== NOP56, NOP56 ribonucleoprotein, Oryctolagus cuniculus [G1T8F7] ==

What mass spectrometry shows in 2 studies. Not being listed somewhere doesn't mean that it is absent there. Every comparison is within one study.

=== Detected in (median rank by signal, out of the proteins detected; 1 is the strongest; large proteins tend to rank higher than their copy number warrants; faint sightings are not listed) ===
- liver  no. 460 of 1100 (1 study)
- liver (Oryctolagus cuniculus with Rabbit haemorrhagic disease virus)  no. 480 of 1200 (1 study)
- heart left ventricle  no. 2000 of 4300 (1 study)